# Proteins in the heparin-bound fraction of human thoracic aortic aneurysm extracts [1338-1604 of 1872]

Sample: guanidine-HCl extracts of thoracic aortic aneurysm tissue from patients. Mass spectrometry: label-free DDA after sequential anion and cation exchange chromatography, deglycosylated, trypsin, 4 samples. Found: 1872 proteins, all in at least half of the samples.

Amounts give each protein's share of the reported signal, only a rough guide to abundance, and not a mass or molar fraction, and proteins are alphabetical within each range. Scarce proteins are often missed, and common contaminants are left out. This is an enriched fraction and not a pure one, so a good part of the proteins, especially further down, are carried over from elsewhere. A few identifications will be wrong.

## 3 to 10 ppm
ACOT9 (Acyl-coenzyme A thioesterase 9, mitochondrial) [Q9Y305] — annotated in: mitochondrion
ACTR10 (Actin-related protein 10) [Q9NZ32] — annotated in: cytoplasm and cytoskeleton
ACTR1B (Beta-centractin) [P42025] — annotated in: cytoplasm and cytoskeleton
ADGRE5 (Adhesion G protein-coupled receptor E5) [P48960] — annotated in: cell membrane and secreted
ADIRF (Adipogenesis regulatory factor) [Q15847] — annotated in: nucleus
AFF1 (AF4/FMR2 family member 1) [P51825] — annotated in: nucleus
AIMP2 (Aminoacyl tRNA synthase complex-interacting multifunctional protein 2) [Q13155] — annotated in: cytoplasm and cytosol
AKT1 (RAC-alpha serine/threonine-protein kinase) [P31749] — annotated in: cytoplasm and nucleus
ALDH1L1 (Cytosolic 10-formyltetrahydrofolate dehydrogenase) [O75891] — annotated in: cytoplasm and cytosol
ANK1 (Ankyrin-1) [P16157] — annotated in: cytoplasm and cytoskeleton
ANKHD1 (Ankyrin repeat and KH domain-containing protein 1) [Q8IWZ3] — annotated in: cytoplasm
ANO6 (Anoctamin-6) [Q4KMQ2] — annotated in: cell membrane
ANTXR1 (Anthrax toxin receptor 1) [Q9H6X2] — annotated in: cell membrane and cell projection
API5 (Apoptosis inhibitor 5) [Q9BZZ5] — annotated in: nucleus and cytoplasm
ARHGAP18 (Rho GTPase-activating protein 18) [Q8N392] — annotated in: cytoplasm
ARL8A/ARL8B (ADP-ribosylation factor-like protein 8A) [Q96BM9] — annotated in: late endosome membrane and lysosome
ARMC1 (Armadillo repeat-containing protein 1) [Q9NVT9] — annotated in: cytoplasm and mitochondrion
ASAP2 (Arf-GAP with SH3 domain, ANK repeat and PH domain-containing protein 2) [O43150] — annotated in: cytoplasm and Golgi
ASL (Argininosuccinate lyase) [P04424]
ATP2B4 (Plasma membrane calcium-transporting ATPase 4) [P23634] — annotated in: cell membrane and cell projection
ATP6V1A (V-type proton ATPase catalytic subunit A) [P38606] — annotated in: cytoplasm and cytosol
B3GLCT (Beta-1,3-glucosyltransferase) [Q6Y288] — annotated in: endoplasmic reticulum
BCAP29 (B-cell receptor-associated protein 29) [Q9UHQ4] — annotated in: endoplasmic reticulum
BLMH (Bleomycin hydrolase) [Q13867] — annotated in: cytoplasm and cytoplasmic granule
BPGM (Bisphosphoglycerate mutase) [P07738]
C11orf54 (Ester hydrolase C11orf54) [Q9H0W9] — annotated in: nucleus and cytoplasm
CAMSAP2 (Calmodulin-regulated spectrin-associated protein 2) [Q08AD1] — annotated in: cytoplasm and cytoskeleton
CD2AP (CD2-associated protein) [Q9Y5K6] — annotated in: cytoplasm and cytoskeleton
CD34 (Hematopoietic progenitor cell antigen CD34) [P28906] — annotated in: membrane
CDH13 (Cadherin-13) [P55290] — annotated in: cell membrane and cytoplasm
CFAP58 (Cilia- and flagella-associated protein 58) [Q5T655] — annotated in: cell projection and cilium
CHMP3 (Charged multivesicular body protein 3) [Q9Y3E7] — annotated in: cytoplasm and cytosol
CILP (Cartilage intermediate layer protein 1) [O75339] — annotated in: secreted and extracellular space
CIRBP (Cold-inducible RNA-binding protein) [Q14011] — annotated in: nucleus and nucleoplasm
CISD2 (CDGSH iron-sulfur domain-containing protein 2) [Q8N5K1] — annotated in: endoplasmic reticulum and mitochondrion
CLIP2 (CAP-Gly domain-containing linker protein 2) [Q9UDT6] — annotated in: cytoplasm and cytoskeleton
COL5A2 (Collagen alpha-2(V) chain) [P05997] — annotated in: secreted and extracellular space
COPS2 (COP9 signalosome complex subunit 2) [P61201] — annotated in: cytoplasm and nucleus
COPS5 (COP9 signalosome complex subunit 5) [Q92905] — annotated in: cytoplasm and cytosol
COPS7A (COP9 signalosome complex subunit 7a) [Q9UBW8] — annotated in: cytoplasm and nucleus
CORO1A (Coronin-1A) [P31146] — annotated in: cytoplasm and cytoskeleton
CRIM1 (Cysteine-rich motor neuron 1 protein) [Q9NZV1] — annotated in: secreted and cell membrane
CS (Citrate synthase, mitochondrial) [O75390] — annotated in: mitochondrion
CTNND1 (Catenin delta-1) [O60716] — annotated in: cell junction and adherens junction
CTPS1 (CTP synthase 1) [P17812] — annotated in: cytoplasm and cytosol
CTSL (Procathepsin L) [P07711] — annotated in: lysosome and apical cell membrane
CYB5R1 (NADH-cytochrome b5 reductase 1) [Q9UHQ9] — annotated in: membrane
CYFIP1 (Cytoplasmic FMR1-interacting protein 1) [Q7L576] — annotated in: cytoplasm and perinuclear region
DCTN4 (Dynactin subunit 4) [Q9UJW0] — annotated in: cytoplasm and cytoskeleton
DCXR (L-xylulose reductase) [Q7Z4W1] — annotated in: membrane
DDT/DDTL (D-dopachrome decarboxylase) [P30046] — annotated in: cytoplasm
DDX3X/DDX3Y (ATP-dependent RNA helicase DDX3X) [O00571] — annotated in: cell membrane and nucleus
DDX6 (Probable ATP-dependent RNA helicase DDX6) [P26196] — annotated in: cytoplasm and p-body
DECR1 (2,4-dienoyl-CoA reductase [(3E)-enoyl-CoA-producing], mitochondrial) [Q16698] — annotated in: mitochondrion
DIAPH1 (Protein diaphanous homolog 1) [O60610] — annotated in: cell membrane and cell projection
DLD (Dihydrolipoyl dehydrogenase, mitochondrial) [P09622] — annotated in: mitochondrion and nucleus
DNAJA2 (DnaJ homolog subfamily A member 2) [O60884] — annotated in: membrane
DNM2 (Dynamin-2) [P50570] — annotated in: cytoplasm and cytoskeleton
DSP (Desmoplakin) [P15924] — annotated in: cell junction and desmosome
DYNC1LI1 (Cytoplasmic dynein 1 light intermediate chain 1) [Q9Y6G9] — annotated in: cytoplasm and chromosome
DYNC2H1 (Cytoplasmic dynein 2 heavy chain 1) [Q8NCM8] — annotated in: cytoplasm and cytoskeleton
ECH1 (Delta(3,5)-Delta(2,4)-dienoyl-CoA isomerase, mitochondrial) [Q13011] — annotated in: mitochondrion and peroxisome
EGFR (Epidermal growth factor receptor) [P00533] — annotated in: cell membrane and endoplasmic reticulum
EIF2S1 (Eukaryotic translation initiation factor 2 subunit 1) [P05198] — annotated in: cytoplasm and stress granule
EIF3H (Eukaryotic translation initiation factor 3 subunit H) [O15372] — annotated in: cytoplasm
EIF3M (Eukaryotic translation initiation factor 3 subunit M) [Q7L2H7] — annotated in: cytoplasm
EIF4B (Eukaryotic translation initiation factor 4B) [P23588]
EIF5 (Eukaryotic translation initiation factor 5) [P55010] — annotated in: cytoplasm
EIF5B (Eukaryotic translation initiation factor 5B) [O60841] — annotated in: cytoplasm
EMC2 (ER membrane protein complex subunit 2) [Q15006] — annotated in: endoplasmic reticulum
EOGT (EGF domain-specific O-linked N-acetylglucosamine transferase) [Q5NDL2] — annotated in: endoplasmic reticulum
EPN2 (Epsin-2) [O95208] — annotated in: cytoplasm and cytoplasmic vesicle
ERI3 (ERI1 exoribonuclease 3) [O43414]
ERP44 (Endoplasmic reticulum resident protein 44) [Q9BS26] — annotated in: endoplasmic reticulum
FAH (Fumarylacetoacetase) [P16930]
FGF1 (Fibroblast growth factor 1) [P05230] — annotated in: secreted and cytoplasm
GALM (Galactose mutarotase) [Q96C23] — annotated in: cytoplasm
GARS1 (Glycine--tRNA ligase) [P41250] — annotated in: cytoplasm and cell projection
GART (Trifunctional purine biosynthetic protein adenosine-3) [P22102]
GFRA1 (GDNF family receptor alpha-1) [P56159] — annotated in: cell membrane and Golgi
GIT2 (ARF GTPase-activating protein GIT2) [Q14161]
GLS (Glutaminase kidney isoform, mitochondrial) [O94925] — annotated in: mitochondrion and cytoplasm
GMPPB (Mannose-1-phosphate guanylyltransferase catalytic subunit beta) [Q9Y5P6] — annotated in: cytoplasm
GMPR2 (GMP reductase 2) [Q9P2T1]
GNAQ (Guanine nucleotide-binding protein G(q) subunit alpha) [P50148] — annotated in: cell membrane and Golgi
GRB2 (Growth factor receptor-bound protein 2) [P62993] — annotated in: nucleus and cytoplasm
GSTT2B/GSTT2 (Glutathione S-transferase theta-2B) [P0CG30] — annotated in: cytoplasm and cytosol
HCFC1 (Host cell factor 1) [P51610] — annotated in: cytoplasm and nucleus
HLA-DRB1 (HLA class II histocompatibility antigen, DRB1 beta chain) [P01911] — annotated in: cell membrane and endoplasmic reticulum
HPR (Haptoglobin-related protein) [P00739] — annotated in: secreted
IDH3A (Isocitrate dehydrogenase [NAD] subunit alpha, mitochondrial) [P50213] — annotated in: mitochondrion
IGLV1-51 (Immunoglobulin lambda variable 1-51) [P01701] — annotated in: secreted and cell membrane
IGLV3-25/IGLV3-27 (Immunoglobulin lambda variable 3-25) [P01717] — annotated in: secreted and cell membrane
IMPACT (Protein IMPACT) [Q9P2X3] — annotated in: cytoplasm
IMPDH2 (Inosine-5'-monophosphate dehydrogenase 2) [P12268] — annotated in: cytoplasm and nucleus
IST1 (IST1 homolog) [P53990] — annotated in: cytoplasmic vesicle and cytoplasm
ISYNA1 (Inositol-3-phosphate synthase 1) [Q9NPH2] — annotated in: cytoplasm
KRAS/HRAS (GTPase KRas) [P01116] — annotated in: cell membrane and endomembrane system
LARP1/LARP1B (La-related protein 1) [Q6PKG0] — annotated in: cytoplasm and cytoplasmic granule
LARS1 (Leucine--tRNA ligase, cytoplasmic) [Q9P2J5] — annotated in: cytoplasm
LIMS3/LIMS4 (LIM and senescent cell antigen-like-containing domain protein 3) [P0CW19] — annotated in: cytoplasm
LIN7C (Protein lin-7 homolog C) [Q9NUP9] — annotated in: cell membrane and basolateral cell membrane
LMAN2 (Vesicular integral-membrane protein VIP36) [Q12907] — annotated in: endoplasmic reticulum and Golgi
LRRFIP2 (Leucine-rich repeat flightless-interacting protein 2) [Q9Y608]
MAP1S (Microtubule-associated protein 1S) [Q66K74] — annotated in: nucleus and cytoplasm
MAP2K4 (Dual specificity mitogen-activated protein kinase kinase 4) [P45985] — annotated in: cytoplasm and nucleus
MAPK3 (Mitogen-activated protein kinase 3) [P27361] — annotated in: cytoplasm and nucleus
MAPRE2 (Microtubule-associated protein RP/EB family member 2) [Q15555] — annotated in: cytoplasm and cytoskeleton
ME1 (NADP-dependent malic enzyme) [P48163] — annotated in: cytoplasm
MMP23B (Matrix metalloproteinase-23) [O75900] — annotated in: endoplasmic reticulum and membrane
MOB1B/MOB1A (MOB kinase activator 1B) [Q7L9L4] — annotated in: cytoplasm and nucleus
MRC2 (C-type mannose receptor 2) [Q9UBG0] — annotated in: membrane
MRPL19 (Large ribosomal subunit protein bL19m) [P49406] — annotated in: mitochondrion
NAA10 (N-alpha-acetyltransferase 10) [P41227] — annotated in: cytoplasm and nucleus
NAA50 (N-alpha-acetyltransferase 50) [Q9GZZ1] — annotated in: cytoplasm and nucleus
NAE1 (NEDD8-activating enzyme E1 regulatory subunit) [Q13564] — annotated in: cell membrane
NAXE (NAD(P)H-hydrate epimerase) [Q8NCW5] — annotated in: mitochondrion and secreted
NDUFS5 (NADH dehydrogenase [ubiquinone] iron-sulfur protein 5) [O43920] — annotated in: mitochondrion
NDUFV1 (NADH dehydrogenase [ubiquinone] flavoprotein 1, mitochondrial) [P49821] — annotated in: mitochondrion
NFIX/NFIA (Nuclear factor 1 X-type) [Q14938] — annotated in: nucleus
NGRN (Neugrin) [Q9NPE2] — annotated in: nucleus and secreted
NIT1 (Deaminated glutathione amidase) [Q86X76] — annotated in: mitochondrion and cytoplasm
NME3 (Nucleoside diphosphate kinase 3) [Q13232] — annotated in: mitochondrion and cytoplasm
NMT1/NMT2 (Glycylpeptide N-tetradecanoyltransferase 1) [P30419] — annotated in: cytoplasm and cytosol
NOTCH3 (Neurogenic locus notch homolog protein 3) [Q9UM47] — annotated in: cell membrane and nucleus
NUMB (Protein numb homolog) [P49757] — annotated in: cell membrane and endosome membrane
OAF (Out at first protein homolog) [Q86UD1]
PAFAH1B2 (Platelet-activating factor acetylhydrolase IB subunit alpha2) [P68402] — annotated in: cytoplasm
PAICS (Bifunctional phosphoribosylaminoimidazole carboxylase/phosphoribosylaminoimidazole succinocarboxamide synthetase) [P22234]
PARD3 (Partitioning defective 3 homolog) [Q8TEW0] — annotated in: cytoplasm and endomembrane system
PARP1 (Poly [ADP-ribose] polymerase 1) [P09874] — annotated in: chromosome and nucleus
PCBD2 (Pterin-4-alpha-carbinolamine dehydratase 2) [Q9H0N5]
PDCD6 (Programmed cell death protein 6) [O75340] — annotated in: endoplasmic reticulum and cytoplasmic vesicle
PDP1 ([Pyruvate dehydrogenase [acetyl-transferring]]-phosphatase 1, mitochondrial) [Q9P0J1] — annotated in: mitochondrion
PDXK (Pyridoxal kinase) [O00764] — annotated in: cytoplasm and cytosol
PHF5A (PHD finger-like domain-containing protein 5A) [Q7RTV0] — annotated in: nucleus
PID1 (PTB-containing, cubilin and LRP1-interacting protein) [Q7Z2X4] — annotated in: cytoplasm
PMP2 (Myelin P2 protein) [P02689] — annotated in: cytoplasm
PPFIBP1 (Liprin-beta-1) [Q86W92] — annotated in: cytoplasm and cell cortex
PPIC (Peptidyl-prolyl cis-trans isomerase C) [P45877] — annotated in: cytoplasm
PPIL1 (Peptidyl-prolyl cis-trans isomerase-like 1) [Q9Y3C6] — annotated in: nucleus
PPP3CA/PPP3CB/PPP3CC (Protein phosphatase 3 catalytic subunit alpha) [Q08209] — annotated in: cytoplasm and cell membrane
PPP5C (Serine/threonine-protein phosphatase 5) [P53041] — annotated in: nucleus and cytoplasm
PRKACG (cAMP-dependent protein kinase catalytic subunit gamma) [P22612]
PRKAG1 (5'-AMP-activated protein kinase subunit gamma-1) [P54619]
PSMB6 (Proteasome subunit beta type-6) [P28072] — annotated in: cytoplasm and nucleus
PSMC1 (26S proteasome regulatory subunit 4) [P62191] — annotated in: cytoplasm and nucleus
PSMC2 (26S proteasome regulatory subunit 7) [P35998] — annotated in: cytoplasm
PSMD1 (26S proteasome non-ATPase regulatory subunit 1) [Q99460]
PSMD13 (26S proteasome non-ATPase regulatory subunit 13) [Q9UNM6]
PSMD6 (26S proteasome non-ATPase regulatory subunit 6) [Q15008]
PSME2 (Proteasome activator complex subunit 2) [Q9UL46]
PTGES2 (Prostaglandin E synthase 2) [Q9H7Z7] — annotated in: Golgi and cytoplasm
PYGL (Glycogen phosphorylase, liver form) [P06737] — annotated in: cytoplasm and cytosol
QPCT (Glutaminyl-peptide cyclotransferase) [Q16769] — annotated in: secreted
RAB10 (Ras-related protein Rab-10) [P61026] — annotated in: cytoplasmic vesicle membrane and Golgi
RARS1 (Arginine--tRNA ligase, cytoplasmic) [P54136] — annotated in: cytoplasm and cytosol
RBMXL1 (RNA binding motif protein, X-linked-like-1) [Q96E39] — annotated in: nucleus
RBP1 (Retinol-binding protein 1) [P09455] — annotated in: cytoplasm and lipid droplet
RGL2 (Ral guanine nucleotide dissociation stimulator-like 2) [O15211]
RPL22 (Large ribosomal subunit protein eL22) [P35268] — annotated in: cytoplasm
RPL26/RPL26L1 (Large ribosomal subunit protein uL24) [P61254] — annotated in: cytoplasm
RPL6 (Large ribosomal subunit protein eL6) [Q02878] — annotated in: cytoplasm and cytosol
RPS25 (Small ribosomal subunit protein eS25) [P62851] — annotated in: cytoplasm
RPS26/RPS26P11 (Small ribosomal subunit protein eS26) [P62854] — annotated in: cytoplasm and cytosol
RPS29 (Small ribosomal subunit protein uS14) [P62273] — annotated in: cytoplasm and cytosol
RPS6 (Small ribosomal subunit protein eS6) [P62753] — annotated in: cytoplasm and nucleus
RUFY3 (Protein RUFY3) [Q7L099] — annotated in: cytoplasm and endomembrane system
S100A8 (Protein S100-A8) [P05109] — annotated in: secreted and cytoplasm
SAE1 (SUMO-activating enzyme subunit 1) [Q9UBE0] — annotated in: nucleus
SAP18 (Histone deacetylase complex subunit SAP18) [O00422] — annotated in: nucleus and cytoplasm
SARNP (SAP domain-containing ribonucleoprotein) [P82979] — annotated in: nucleus
SCARB2 (Lysosome membrane protein 2) [Q14108] — annotated in: lysosome
SCRN1 (Secernin-1) [Q12765] — annotated in: cytoplasm
SERPINA7 (Thyroxine-binding globulin) [P05543] — annotated in: secreted
SF3B6 (Splicing factor 3B subunit 6) [Q9Y3B4] — annotated in: nucleus
SFRP2 (Secreted frizzled-related protein 2) [Q96HF1] — annotated in: secreted
SH3GLB1 (Endophilin-B1) [Q9Y371] — annotated in: cytoplasm and Golgi
SLIT3 (Slit homolog 3 protein) [O75094] — annotated in: secreted
SLK (STE20-like serine/threonine-protein kinase) [Q9H2G2] — annotated in: cytoplasm
SMAP1 (Stromal membrane-associated protein 1) [Q8IYB5] — annotated in: cell membrane
SNRPD1 (Small nuclear ribonucleoprotein Sm D1) [P62314] — annotated in: cytoplasm and cytosol
SNX9 (Sorting nexin-9) [Q9Y5X1] — annotated in: cytoplasmic vesicle membrane and cell membrane
SPARCL1 (SPARC-like protein 1) [Q14515] — annotated in: secreted and extracellular space
SPART (Spartin) [Q8N0X7] — annotated in: cytoplasm and midbody
SRSF10/SRSF12 (Serine/arginine-rich splicing factor 10) [O75494] — annotated in: nucleus and cytoplasm
STAT6 (Signal transducer and activator of transcription 6) [P42226] — annotated in: cytoplasm and nucleus
SUN2 (SUN domain-containing protein 2) [Q9UH99] — annotated in: nucleus and endosome membrane
TARDBP (TAR DNA-binding protein 43) [Q13148] — annotated in: nucleus and cytoplasm
TAX1BP3 (Tax1-binding protein 3) [O14907] — annotated in: cytoplasm and nucleus
TMEM30A (Cell cycle control protein 50A) [Q9NV96] — annotated in: membrane and cell membrane
TNFSF12 (Tumor necrosis factor ligand superfamily member 12) [O43508] — annotated in: cell membrane and secreted
TNS2 (Tensin-2) [Q63HR2] — annotated in: cell junction and focal adhesion
TPT1 (Translationally-controlled tumor protein) [P13693] — annotated in: cytoplasm
TSN (Translin) [Q15631] — annotated in: cytoplasm and nucleus
TSNAX (Translin-associated protein X) [Q99598] — annotated in: cytoplasm and perinuclear region
TWF1 (Twinfilin-1) [Q12792] — annotated in: cytoplasm and cytoskeleton
U2AF2 (Splicing factor U2AF 65 kDa subunit) [P26368] — annotated in: nucleus
UPF1 (Regulator of nonsense transcripts 1) [Q92900] — annotated in: cytoplasm and p-body
VARS1 (Valine--tRNA ligase) [P26640]
VWA1 (von Willebrand factor A domain-containing protein 1) [Q6PCB0] — annotated in: secreted and extracellular space
VWF (von Willebrand factor) [P04275] — annotated in: secreted and extracellular space
WDR70 (WD repeat-containing protein 70) [Q9NW82]
YBX1 (Y-box-binding protein 1) [P67809] — annotated in: cytoplasm and nucleus
ZC3H15 (Zinc finger CCCH domain-containing protein 15) [Q8WU90] — annotated in: cytoplasm and nucleus
ZFAND1 (AN1-type zinc finger protein 1) [Q8TCF1] — annotated in: cytoplasm and stress granule
ZNF185 (Zinc finger protein 185) [O15231] — annotated in: cytoplasm and cytoskeleton
ZNF57 (Zinc finger protein 57) [Q68EA5] — annotated in: nucleus

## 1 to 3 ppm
ABR (Active breakpoint cluster region-related protein) [Q12979] — annotated in: cell projection and dendritic spine
ACAA2 (3-ketoacyl-CoA thiolase, mitochondrial) [P42765] — annotated in: mitochondrion
ACOT1/ACOT2 (Acyl-coenzyme A thioesterase 1) [Q86TX2] — annotated in: cytoplasm and cytosol
AKAP12 (A-kinase anchor protein 12) [Q02952] — annotated in: cytoplasm and cell cortex
AP1B1 (AP-1 complex subunit beta-1) [Q10567] — annotated in: Golgi and cytoplasmic vesicle
BIN1 (Myc box-dependent-interacting protein 1) [O00499] — annotated in: nucleus and cytoplasm
C1QTNF7 (Complement C1q tumor necrosis factor-related protein 7) [Q9BXJ2] — annotated in: secreted
CACNA2D1 (Voltage-dependent calcium channel subunit alpha-2/delta-1) [P54289] — annotated in: membrane and cell membrane
CCDC47 (PAT complex subunit CCDC47) [Q96A33] — annotated in: endoplasmic reticulum and rough endoplasmic reticulum membrane
CCDC6 (Coiled-coil domain-containing protein 6) [Q16204] — annotated in: cytoplasm and cytoskeleton
CISD1 (CDGSH iron-sulfur domain-containing protein 1) [Q9NZ45] — annotated in: mitochondrion
COBLL1 (Cordon-bleu protein-like 1) [Q53SF7]
CYC1 (Cytochrome c1, heme protein, mitochondrial) [P08574] — annotated in: mitochondrion
DDX42 (ATP-dependent RNA helicase DDX42) [Q86XP3] — annotated in: cytoplasm and nucleus
DTX3L (E3 ubiquitin-protein ligase DTX3L) [Q8TDB6] — annotated in: cytoplasm and nucleus
EIF3C/EIF3CL (Eukaryotic translation initiation factor 3 subunit C) [Q99613] — annotated in: cytoplasm
ERO1A (ERO1-like protein alpha) [Q96HE7] — annotated in: endoplasmic reticulum and Golgi
FH (Fumarate hydratase, mitochondrial) [P07954] — annotated in: mitochondrion and cytoplasm
GATD3 (Glutamine amidotransferase-like class 1 domain-containing protein 3, mitochondrial) [P0DPI2] — annotated in: mitochondrion
GEM (GTP-binding protein GEM) [P55040] — annotated in: cell membrane
GRIPAP1 (GRIP1-associated protein 1) [Q4V328] — annotated in: early endosome membrane and recycling endosome membrane
GYS1 (Glycogen [starch] synthase, muscle) [P13807]
H1-5 (Histone H1.5) [P16401] — annotated in: nucleus and chromosome
HSP90AB2P (Putative heat shock protein HSP 90-beta 2) [Q58FF8] — annotated in: cytoplasm
HSPB8 (Heat shock protein beta-8) [Q9UJY1] — annotated in: cytoplasm and nucleus
IVD (Isovaleryl-CoA dehydrogenase, mitochondrial) [P26440] — annotated in: mitochondrion
KRT8 (Keratin, type II cytoskeletal 8) [P05787] — annotated in: cytoplasm and nucleus
LRRC47 (Leucine-rich repeat-containing protein 47) [Q8N1G4]
LRRC59 (Leucine-rich repeat-containing protein 59) [Q96AG4] — annotated in: microsome membrane and endoplasmic reticulum
MAP1A (Microtubule-associated protein 1A) [P78559] — annotated in: cytoplasm and cytoskeleton
MPST (3-mercaptopyruvate sulfurtransferase) [P25325] — annotated in: cytoplasm and mitochondrion
NAXD (ATP-dependent (S)-NAD(P)H-hydrate dehydratase) [Q8IW45] — annotated in: mitochondrion
NOMO2/NOMO1/NOMO3 (BOS complex subunit NOMO2) [Q5JPE7] — annotated in: endoplasmic reticulum
NPLOC4 (Nuclear protein localization protein 4 homolog) [Q8TAT6] — annotated in: cytoplasm and cytosol
NRBP1 (Nuclear receptor-binding protein) [Q9UHY1] — annotated in: cytoplasm and cell cortex
PACS1 (Phosphofurin acidic cluster sorting protein 1) [Q6VY07] — annotated in: Golgi
PAM (Peptidyl-glycine alpha-amidating monooxygenase) [P19021] — annotated in: cytoplasmic vesicle and secretory vesicle membrane
PGRMC1 (Membrane-associated progesterone receptor component 1) [O00264] — annotated in: microsome membrane and smooth endoplasmic reticulum membrane
PGRMC2 (Membrane-associated progesterone receptor component 2) [O15173] — annotated in: membrane and nucleus
PIP4K2C (Phosphatidylinositol 5-phosphate 4-kinase type-2 gamma) [Q8TBX8] — annotated in: endoplasmic reticulum and cytoplasm
PLAT (Tissue-type plasminogen activator) [P00750] — annotated in: secreted and extracellular space
PLEKHF2 (Pleckstrin homology domain-containing family F member 2) [Q9H8W4] — annotated in: early endosome membrane and endoplasmic reticulum
PRPH (Peripherin) [P41219] — annotated in: cytoplasm and cytoskeleton
PRSS23 (Serine protease 23) [O95084] — annotated in: secreted
PSMB8 (Proteasome subunit beta type-8) [P28062] — annotated in: cytoplasm and nucleus
PSMD9 (26S proteasome non-ATPase regulatory subunit 9) [O00233]
PTGDS (Prostaglandin-H2 D-isomerase) [P41222] — annotated in: rough endoplasmic reticulum and nucleus
PYGM (Glycogen phosphorylase, muscle form) [P11217]
RBM14 (RNA-binding protein 14) [Q96PK6] — annotated in: nucleus and nucleolus
RPL13A (Large ribosomal subunit protein uL13) [P40429] — annotated in: cytoplasm
RUFY1 (RUN and FYVE domain-containing protein 1) [Q96T51] — annotated in: early endosome membrane
SH3GL1 (Endophilin-A2) [Q99961] — annotated in: cytoplasm and early endosome membrane
SRP54 (Signal recognition particle subunit SRP54) [P61011] — annotated in: nucleus and cytoplasm
SRP72 (Signal recognition particle subunit SRP72) [O76094] — annotated in: cytoplasm and endoplasmic reticulum
STK38L (Serine/threonine-protein kinase 38-like) [Q9Y2H1] — annotated in: cytoplasm and cytoskeleton
SYPL1 (Synaptophysin-like protein 1) [Q16563] — annotated in: cytoplasmic vesicle membrane and melanosome
THBS3 (Thrombospondin-3) [P49746]
TRA2B (Transformer-2 protein homolog beta) [P62995] — annotated in: nucleus
UQCRC1 (Cytochrome b-c1 complex subunit 1, mitochondrial) [P31930] — annotated in: mitochondrion